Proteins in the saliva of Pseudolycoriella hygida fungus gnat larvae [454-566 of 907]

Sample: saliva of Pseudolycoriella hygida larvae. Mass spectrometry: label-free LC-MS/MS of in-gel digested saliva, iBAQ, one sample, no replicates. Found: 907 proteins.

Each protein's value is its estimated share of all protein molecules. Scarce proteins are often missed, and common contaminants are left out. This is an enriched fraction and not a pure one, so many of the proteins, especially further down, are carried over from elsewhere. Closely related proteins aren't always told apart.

gene_or_accession	protein_name	share (ppm)
Bhyg_03127-RAproteinName:"SimilartoMsrAP	Bhyg_03127-RA protein Name:Similar to MsrA Peptide methionine sulfoxide reductase (Drosophila melanogaster) AED:0.68 eAED:0.68 QI:28	110
Bhyg_05464-RAproteinName:"SimilartoMfe2P	Bhyg_05464-RA protein Name:Similar to Mfe2 Peroxisomal multifunctional enzyme type 2 (Drosophila melanogaster) AED:0.16 eAED:0.16 QI:20	110
Bhyg_05130-RAproteinName:"SimilartoywrDG	Bhyg_05130-RA protein Name:Similar to ywrD Glutathione hydrolase-like YwrD proenzyme (Bacillus subtilis (strain 168)) AED:0.15 eAED:0.16 QI:0	110
Bhyg_01362-RAproteinName:"Proteinofunkno	Bhyg_01362-RA protein Name:Protein of unknown function AED:0.26 eAED:0.29 QI:0	110
Bhyg_12311-RAproteinName:"SimilartoCat-1	Bhyg_12311-RA protein Name:Similar to Cat-1 Cathepsin L-like proteinase (Fasciola hepatica) AED:0.16 eAED:0.16 QI:154	110
Bhyg_16368-RAproteinName:"SimilartoPsma6	Bhyg_16368-RA protein Name:Similar to Psma6 Proteasome subunit alpha type-6 (Rattus norvegicus) AED:0.04 eAED:0.04 QI:260	110
Bhyg_01549-RAproteinName:"Proteinofunkno	Bhyg_01549-RA protein Name:Protein of unknown function AED:0.25 eAED:0.24 QI:36	110
Bhyg_06428-RAproteinName:"SimilartoCpn2C	Bhyg_06428-RA protein Name:Similar to Cpn2 Carboxypeptidase N subunit 2 (Mus musculus) AED:0.13 eAED:0.14 QI:29	110
Bhyg_05241-RAproteinName:"Proteinofunkno	Bhyg_05241-RA protein Name:Protein of unknown function AED:0.58 eAED:0.79 QI:0	100
Bhyg_11233-RAproteinName:"Similartoost-1	Bhyg_11233-RA protein Name:Similar to ost-1 SPARC (Caenorhabditis elegans) AED:0.11 eAED:0.11 QI:486	100
Bhyg_01121-RAproteinName:"Proteinofunkno	Bhyg_01121-RA protein Name:Protein of unknown function AED:0.05 eAED:0.05 QI:0	100
Bhyg_01367-RAproteinName:"SimilartoBB_00		100
Bhyg_05024-RAproteinName:"SimilartoSNOG_		100
Bhyg_05350-RAproteinName:"SimilartoGLO1L	Bhyg_05350-RA protein Name:Similar to GLO1 Lactoylglutathione lyase (Macaca fascicularis) AED:0.06 eAED:0.06 QI:89	99
Bhyg_13638-RAproteinName:"SimilartosvpSt	Bhyg_13638-RA protein Name:Similar to svp Steroid receptor seven-up, isoforms B/C (Drosophila melanogaster) AED:0.25 eAED:0.20 QI:0	99
Bhyg_00407-RAproteinName:"SimilartoPEPDX	Bhyg_00407-RA protein Name:Similar to PEPD Xaa-Pro dipeptidase (Homo sapiens) AED:0.37 eAED:0.19 QI:0	98
Bhyg_10670-RAproteinName:"SimilartoGelGe	Bhyg_10670-RA protein Name:Similar to Gel Gelsolin (Drosophila melanogaster) AED:0.17 eAED:0.19 QI:0	95
Bhyg_04153-RAproteinName:"SimilartoAGAP0	Bhyg_04153-RA protein Name:Similar to AGAP009593 Zinc carboxypeptidase A 1 (Anopheles gambiae) AED:0.09 eAED:0.09 QI:238	95
Bhyg_00892-RAproteinName:"SimilartoRpL24	Bhyg_00892-RA protein Name:Similar to RpL24 60S ribosomal protein L24 (Drosophila melanogaster) AED:0.06 eAED:0.06 QI:160	94
Bhyg_09864-RAproteinName:"SimilartoRpL36	Bhyg_09864-RA protein Name:Similar to RpL3 60S ribosomal protein L3 (Drosophila melanogaster) AED:0.14 eAED:0.14 QI:97	94
Bhyg_08436-RAproteinName:"SimilartoVenom	Bhyg_08436-RA protein Name:Similar to Venom serine protease Bi-VSP (Bombus ignitus) AED:0.04 eAED:0.04 QI:250	94
Bhyg_10559-RAproteinName:"SimilartoF40A3	Bhyg_10559-RA protein Name:Similar to F40A3.3 Phosphatidylethanolamine-binding protein homolog F40A3.3 (Caenorhabditis elegans) AED:0.13 eAED:0.13 QI:65	93
Bhyg_10932-RAproteinName:"SimilartoUK114	Bhyg_10932-RA protein Name:Similar to UK114 RutC family protein UK114 (Drosophila melanogaster) AED:0.09 eAED:0.09 QI:154	92
Bhyg_03342-RAproteinName:"SimilartoEndoc	Bhyg_03342-RA protein Name:Similar to Endocuticle structural glycoprotein SgAbd-2 (Schistocerca gregaria) AED:0.14 eAED:0.14 QI:196	92
Bhyg_16644-RAproteinName:"SimilartoSNZER	Bhyg_16644-RA protein Name:Similar to SNZERR Pyridoxal 5-phosphate synthase subunit SNZERR (Suberites domuncula) AED:0.06 eAED:0.06 QI:0	91
Bhyg_07183-RAproteinName:"SimilartoSPBC3		90
Bhyg_11661-RAproteinName:"Proteinofunkno	Bhyg_11661-RA protein Name:Protein of unknown function AED:0.30 eAED:0.30 QI:89	90
Bhyg_10195-RAproteinName:"Similartotth-1	Bhyg_10195-RA protein Name:Similar to tth-1 Thymosin beta (Caenorhabditis elegans) AED:0.32 eAED:0.32 QI:0	89
Bhyg_09235-RAproteinName:"SimilartoNucb2	Bhyg_09235-RA protein Name:Similar to Nucb2 Nucleobindin-2 (Mus musculus) AED:0.15 eAED:0.18 QI:675	89
Bhyg_15686-RAproteinName:"SimilartoCG150	Bhyg_15686-RA protein Name:Similar to CG15093 Probable 3-hydroxyisobutyrate dehydrogenase, mitochondrial (Drosophila melanogaster) AED:0.07 eAED:0.07 QI:14	89
Bhyg_10644-RAproteinName:"Proteinofunkno	Bhyg_10644-RA protein Name:Protein of unknown function AED:0.39 eAED:0.34 QI:278	88
Bhyg_12297-RAproteinName:"Similartoech-6	Bhyg_12297-RA protein Name:Similar to ech-6 Probable enoyl-CoA hydratase, mitochondrial (Caenorhabditis elegans) AED:0.22 eAED:0.22 QI:9	88
Bhyg_11808-RAproteinName:"SimilartoNurf-	Bhyg_11808-RA protein Name:Similar to Nurf-38 Inorganic pyrophosphatase (Drosophila melanogaster) AED:0.21 eAED:0.24 QI:0	88
Bhyg_08313-RAproteinName:"SimilartoProsa	Bhyg_08313-RA protein Name:Similar to Prosalpha4 Proteasome subunit alpha type-7-1 (Drosophila melanogaster) AED:0.11 eAED:0.11 QI:0	87
Bhyg_07421-RAproteinName:"Proteinofunkno	Bhyg_07421-RA protein Name:Protein of unknown function AED:0.01 eAED:0.01 QI:196	87
Bhyg_01439-RAproteinName:"SimilartoCD109	Bhyg_01439-RA protein Name:Similar to CD109 CD109 antigen (Homo sapiens) AED:0.21 eAED:0.13 QI:0	87
Bhyg_12636-RAproteinName:"SimilartosqdRN	Bhyg_12636-RA protein Name:Similar to sqd RNA-binding protein squid (Drosophila melanogaster) AED:0.21 eAED:0.24 QI:8	87
Bhyg_10007-RAproteinName:"SimilartoSDR-1	Bhyg_10007-RA protein Name:Similar to SDR-1 Farnesol dehydrogenase (Aedes aegypti) AED:0.44 eAED:0.44 QI:58	86
Bhyg_10519-RAproteinName:"Proteinofunkno	Bhyg_10519-RA protein Name:Protein of unknown function AED:0.10 eAED:0.10 QI:372	86
Bhyg_06690-RAproteinName:"SimilartoPGFSA	Bhyg_06690-RA protein Name:Similar to PGFS Aldo-keto reductase family 1 member C23-like protein (Equus caballus) AED:0.09 eAED:0.09 QI:18	85
Bhyg_04890-RAproteinName:"Proteinofunkno	Bhyg_04890-RA protein Name:Protein of unknown function AED:0.44 eAED:0.44 QI:0	85
Bhyg_05873-RAproteinName:"SimilartoSp7Se	Bhyg_05873-RA protein Name:Similar to Sp7 Serine protease 7 (Drosophila melanogaster) AED:0.10 eAED:0.10 QI:257	84
Bhyg_05659-RAproteinName:"SimilartoGILT1	Bhyg_05659-RA protein Name:Similar to GILT1 GILT-like protein 1 (Drosophila melanogaster) AED:0.01 eAED:0.01 QI:162	84
Bhyg_06322-RAproteinName:"Proteinofunkno	Bhyg_06322-RA protein Name:Protein of unknown function AED:0.29 eAED:0.31 QI:0	84
Bhyg_00421-RAproteinName:"SimilartoCDA1C	Bhyg_00421-RA protein Name:Similar to CDA1 Chitin deacetylase 1 (Bombyx mori) AED:0.19 eAED:0.18 QI:47	83
Bhyg_01287-RAproteinName:"SimilartoHYKKH	Bhyg_01287-RA protein Name:Similar to HYKK Hydroxylysine kinase (Homo sapiens) AED:0.19 eAED:0.19 QI:381	83
Bhyg_06245-RAproteinName:"SimilartobglAB	Bhyg_06245-RA protein Name:Similar to bglA Beta-glucanase (Rhodothermus marinus) AED:0.05 eAED:0.05 QI:24	83
Bhyg_01107-RAproteinName:"SimilartoProsa	Bhyg_01107-RA protein Name:Similar to Prosalpha6 Proteasome subunit alpha type-1 (Drosophila melanogaster) AED:0.01 eAED:0.01 QI:362	82
Bhyg_06946-RAproteinName:"SimilartoAdk2A	Bhyg_06946-RA protein Name:Similar to Adk2 Adenylate kinase (Anopheles gambiae) AED:0.12 eAED:0.12 QI:267	81
Bhyg_16739-RAproteinName:"SimilartoAldh1	Bhyg_16739-RA protein Name:Similar to Aldh1b1 Aldehyde dehydrogenase X, mitochondrial (Rattus norvegicus) AED:0.06 eAED:0.06 QI:58	81
Bhyg_12795-RAproteinName:"SimilartoB1Est	Bhyg_12795-RA protein Name:Similar to B1 Esterase B1 (Culex pipiens) AED:0.03 eAED:0.03 QI:325	81
Bhyg_10203-RAproteinName:"SimilartoLacLa	Bhyg_10203-RA protein Name:Similar to Lac Lachesin (Drosophila melanogaster) AED:0.23 eAED:0.23 QI:43	81
Bhyg_08277-RAproteinName:"SimilartoVha44	Bhyg_08277-RA protein Name:Similar to Vha44 V-type proton ATPase subunit C (Drosophila melanogaster) AED:0.20 eAED:0.19 QI:56	80
Bhyg_15352-RAproteinName:"SimilartoCarbo	Bhyg_15352-RA protein Name:Similar to Carboxypeptidase B (Astacus astacus) AED:0.00 eAED:0.00 QI:175	80
Bhyg_05717-RAproteinName:"SimilartoPtgr1	Bhyg_05717-RA protein Name:Similar to Ptgr1 Prostaglandin reductase 1 (Rattus norvegicus) AED:0.12 eAED:0.12 QI:107	80
Bhyg_04862-RAproteinName:"SimilartoGSTM3	Bhyg_04862-RA protein Name:Similar to GSTM3 Glutathione S-transferase Mu 3 (Macaca fuscata fuscata) AED:0.31 eAED:0.31 QI:0	80
Bhyg_13425-RAproteinName:"SimilartoSpn77	Bhyg_13425-RA protein Name:Similar to Spn77Ba Serine protease inhibitor 77Ba (Drosophila melanogaster) AED:0.05 eAED:0.05 QI:661	80
Bhyg_13834-RAproteinName:"SimilartoAKR1E	Bhyg_13834-RA protein Name:Similar to AKR1E2 1,5-anhydro-D-fructose reductase (Sus scrofa) AED:0.21 eAED:0.21 QI:28	80
Bhyg_11886-RAproteinName:"Similartolgr5L	Bhyg_11886-RA protein Name:Similar to lgr5 Leucine-rich repeat-containing G-protein coupled receptor 5 (Xenopus tropicalis) AED:0.38 eAED:0.51 QI:517	79
Bhyg_10652-RAproteinName:"SimilartoChito	Bhyg_10652-RA protein Name:Similar to Chitooligosaccharidolytic beta-N-acetylglucosaminidase (Bombyx mori) AED:0.20 eAED:0.20 QI:635	78
Bhyg_10592-RAproteinName:"SimilartoCrip2	Bhyg_10592-RA protein Name:Similar to Crip2 Cysteine-rich protein 2 (Mus musculus) AED:0.29 eAED:0.29 QI:60	78
Bhyg_00610-RAproteinName:"SimilartoCHKBC	Bhyg_00610-RA protein Name:Similar to CHKB Choline/ethanolamine kinase (Homo sapiens) AED:0.00 eAED:0.00 QI:85	77
Bhyg_14950-RAproteinName:"SimilartoProsa	Bhyg_14950-RA protein Name:Similar to Prosalpha7 Proteasome subunit alpha type-3 (Drosophila melanogaster) AED:0.08 eAED:0.08 QI:146	77
Bhyg_15145-RAproteinName:"Proteinofunkno	Bhyg_15145-RA protein Name:Protein of unknown function AED:0.14 eAED:0.14 QI:113	77
Bhyg_14434-RAproteinName:"SimilartoSemp1	Bhyg_14434-RA protein Name:Similar to Semp1 Seminal metalloprotease 1 (Drosophila melanogaster) AED:0.02 eAED:0.02 QI:571	76
Bhyg_06069-RAproteinName:"Proteinofunkno	Bhyg_06069-RA protein Name:Protein of unknown function AED:0.35 eAED:0.35 QI:40	76
Bhyg_14272-RAproteinName:"SimilartoTM_03		75
Bhyg_15132-RAproteinName:"SimilartoVITVi	Bhyg_15132-RA protein Name:Similar to VIT Vitrin (Homo sapiens) AED:0.07 eAED:0.07 QI:0	75
Bhyg_09005-RAproteinName:"SimilartoAPN1A	Bhyg_09005-RA protein Name:Similar to APN1 Aminopeptidase N (Plutella xylostella) AED:0.50 eAED:0.50 QI:0	75
Bhyg_08907-RAproteinName:"SimilartoSPCC1		75
Bhyg_13512-RAproteinName:"Similartoakr1a	Bhyg_13512-RA protein Name:Similar to akr1a1a Aldo-keto reductase family 1 member A1-A (Danio rerio) AED:0.05 eAED:0.05 QI:532	74
Bhyg_05549-RAproteinName:"SimilartoACAA2	Bhyg_05549-RA protein Name:Similar to ACAA2 3-ketoacyl-CoA thiolase, mitochondrial (Bos taurus) AED:0.17 eAED:0.17 QI:166	73
Bhyg_11376-RAproteinName:"SimilartoRAB1A	Bhyg_11376-RA protein Name:Similar to RAB1A Ras-related protein Rab-1A (Lymnaea stagnalis) AED:0.19 eAED:0.20 QI:80	73
Bhyg_06841-RAproteinName:"SimilartoVenom	Bhyg_06841-RA protein Name:Similar to Venom prothrombin activator notecarin-D2 (Notechis scutatus scutatus) AED:0.39 eAED:0.67 QI:0	73
Bhyg_10004-RAproteinName:"SimilartoDppII	Bhyg_10004-RA protein Name:Similar to DppIII Dipeptidyl peptidase 3 (Drosophila melanogaster) AED:0.28 eAED:0.29 QI:1320	72
Bhyg_02778-RAproteinName:"Proteinofunkno	Bhyg_02778-RA protein Name:Protein of unknown function AED:0.12 eAED:0.12 QI:245	72
Bhyg_10191-RAproteinName:"SimilartoRGNRe	Bhyg_10191-RA protein Name:Similar to RGN Regucalcin (Gallus gallus) AED:0.22 eAED:0.22 QI:1	72
Bhyg_16608-RAproteinName:"SimilartoblwAT	Bhyg_16608-RA protein Name:Similar to blw ATP synthase subunit alpha, mitochondrial (Drosophila melanogaster) AED:0.03 eAED:0.03 QI:196	72
Bhyg_08494-RAproteinName:"SimilartoEster	Bhyg_08494-RA protein Name:Similar to Esterase FE4 (Myzus persicae) AED:0.06 eAED:0.07 QI:342	71
Bhyg_01638-RAproteinName:"Proteinofunkno	Bhyg_01638-RA protein Name:Protein of unknown function AED:0.00 eAED:0.00 QI:184	71
Bhyg_03838-RAproteinName:"SimilartoPsmb5	Bhyg_03838-RA protein Name:Similar to Psmb5 Proteasome subunit beta type-5 (Rattus norvegicus) AED:0.02 eAED:0.02 QI:109	71
Bhyg_05920-RAproteinName:"SimilartoBeta-	Bhyg_05920-RA protein Name:Similar to Beta-1,3-glucan-binding protein (Penaeus monodon) AED:0.05 eAED:0.05 QI:167	71
Bhyg_05595-RAproteinName:"SimilartoCP12F	Bhyg_05595-RA protein Name:Similar to CP12 Flexible cuticle protein 12 (Hyalophora cecropia) AED:0.04 eAED:0.04 QI:0	70
Bhyg_00423-RAproteinName:"SimilartoCDA1C	Bhyg_00423-RA protein Name:Similar to CDA1 Chitin deacetylase 1 (Bombyx mori) AED:0.15 eAED:0.15 QI:51	70
Bhyg_05539-RAproteinName:"SimilartoAKR1E	Bhyg_05539-RA protein Name:Similar to AKR1E2 1,5-anhydro-D-fructose reductase (Sus scrofa) AED:0.18 eAED:0.18 QI:36	70
Bhyg_10125-RAproteinName:"SimilartoISOC1	Bhyg_10125-RA protein Name:Similar to ISOC1 Isochorismatase domain-containing protein 1 (Bos taurus) AED:0.09 eAED:0.09 QI:102	69
Bhyg_14148-RAproteinName:"SimilartojanAS	Bhyg_14148-RA protein Name:Similar to janA Sex-regulated protein janus-A (Drosophila pseudoobscura pseudoobscura) AED:0.49 eAED:0.49 QI:64	69
Bhyg_15192-RAproteinName:"Similartoarpc3	Bhyg_15192-RA protein Name:Similar to arpc3-b Actin-related protein 2/3 complex subunit 3-B (Xenopus laevis) AED:0.07 eAED:0.07 QI:211	68
Bhyg_04326-RAproteinName:"Proteinofunkno	Bhyg_04326-RA protein Name:Protein of unknown function AED:0.13 eAED:0.13 QI:218	68
Bhyg_02288-RAproteinName:"SimilartoVenom	Bhyg_02288-RA protein Name:Similar to Venom serine protease (Polistes dominula) AED:0.09 eAED:0.09 QI:40	68
Bhyg_04540-RAproteinName:"SimilartoTf2-6	Bhyg_04540-RA protein Name:Similar to Tf2-6 Transposon Tf2-6 polyprotein (Schizosaccharomyces pombe (strain 972 / ATCC 24843)) AED:0.81 eAED:0.90 QI:0	68
Bhyg_11938-RAproteinName:"Proteinofunkno	Bhyg_11938-RA protein Name:Protein of unknown function AED:0.30 eAED:0.41 QI:0	68
Bhyg_16151-RAproteinName:"SimilartoPcpPu	Bhyg_16151-RA protein Name:Similar to Pcp Pupal cuticle protein (Drosophila melanogaster) AED:0.09 eAED:0.09 QI:222	67
Bhyg_08158-RAproteinName:"SimilartoTina-	Bhyg_08158-RA protein Name:Similar to Tina-1 Troponin C-akin-1 protein (Drosophila melanogaster) AED:0.48 eAED:0.48 QI:0	66
Bhyg_00628-RAproteinName:"SimilartoPepck	Bhyg_00628-RA protein Name:Similar to Pepck Phosphoenolpyruvate carboxykinase	66
Bhyg_11271-RAproteinName:"SimilartoGpdh1	Bhyg_11271-RA protein Name:Similar to Gpdh1 Glycerol-3-phosphate dehydrogenase	66
Bhyg_15982-RAproteinName:"SimilartoQdprD	Bhyg_15982-RA protein Name:Similar to Qdpr Dihydropteridine reductase (Rattus norvegicus) AED:0.10 eAED:0.10 QI:357	66
Bhyg_17504-RAproteinName:"SimilartoCp1Ca	Bhyg_17504-RA protein Name:Similar to Cp1 Cathepsin L (Drosophila melanogaster) AED:0.24 eAED:0.24 QI:109	66
Bhyg_14084-RAproteinName:"SimilartoOV16O	Bhyg_14084-RA protein Name:Similar to OV16 OV-16 antigen (Onchocerca volvulus) AED:0.11 eAED:0.11 QI:11	66
Bhyg_02719-RAproteinName:"SimilartoLctLa	Bhyg_02719-RA protein Name:Similar to Lct Lactase-phlorizin hydrolase (Rattus norvegicus) AED:0.08 eAED:0.13 QI:0	65
Bhyg_10537-RAproteinName:"Proteinofunkno	Bhyg_10537-RA protein Name:Protein of unknown function AED:0.46 eAED:0.46 QI:89	64
Bhyg_05605-RAproteinName:"Similartoscu3-	Bhyg_05605-RA protein Name:Similar to scu 3-hydroxyacyl-CoA dehydrogenase type-2 (Drosophila melanogaster) AED:0.09 eAED:0.09 QI:0	63
Bhyg_08639-RAproteinName:"SimilartopcbCI	Bhyg_08639-RA protein Name:Similar to pcbC Isopenicillin N synthase (Penicillium chrysogenum) AED:0.07 eAED:0.07 QI:158	63
Bhyg_01696-RAproteinName:"Similartoarpc5	Bhyg_01696-RA protein Name:Similar to arpc5-c Actin-related protein 2/3 complex subunit 5-C (Xenopus laevis) AED:0.15 eAED:0.18 QI:1	62
Bhyg_05572-RAproteinName:"SimilartobprBa	Bhyg_05572-RA protein Name:Similar to bpr Bacillopeptidase F (Bacillus subtilis (strain 168)) AED:0.35 eAED:0.85 QI:0	61
Bhyg_17763-RAproteinName:"Similartoran-4	Bhyg_17763-RA protein Name:Similar to ran-4 Probable nuclear transport factor 2 (Caenorhabditis elegans) AED:0.14 eAED:0.14 QI:0	61
Bhyg_16090-RAproteinName:"SimilartoGfpt2	Bhyg_16090-RA protein Name:Similar to Gfpt2 Glutamine--fructose-6-phosphate aminotransferase [isomerizing] 2 (Mus musculus) AED:0.21 eAED:0.21 QI:0	61
Bhyg_13865-RAproteinName:"SimilartoStrip	Bhyg_13865-RA protein Name:Similar to Strip2 Striatin-interacting proteins 2 (Mus musculus) AED:0.19 eAED:0.14 QI:0	61
Bhyg_04171-RAproteinName:"SimilartoTmprs	Bhyg_04171-RA protein Name:Similar to Tmprss11bnl Transmembrane protease serine 11B-like protein (Rattus norvegicus) AED:0.19 eAED:0.22 QI:532	61
Bhyg_16471-RAproteinName:"SimilartoRpL13	Bhyg_16471-RA protein Name:Similar to RpL13A 60S ribosomal protein L13a (Drosophila melanogaster) AED:0.18 eAED:0.18 QI:79	60
Bhyg_00473-RAproteinName:"SimilartoAPN2A	Bhyg_00473-RA protein Name:Similar to APN2 Aminopeptidase N (Manduca sexta) AED:0.13 eAED:0.13 QI:17	58
Bhyg_04183-RAproteinName:"SimilartoMlp84	Bhyg_04183-RA protein Name:Similar to Mlp84B Muscle LIM protein Mlp84B (Drosophila melanogaster) AED:0.11 eAED:0.11 QI:641	58
Bhyg_07515-RAproteinName:"SimilartoTudor	Bhyg_07515-RA protein Name:Similar to Tudor-SN Staphylococcal nuclease domain-containing protein 1 (Drosophila melanogaster) AED:0.06 eAED:0.06 QI:636	58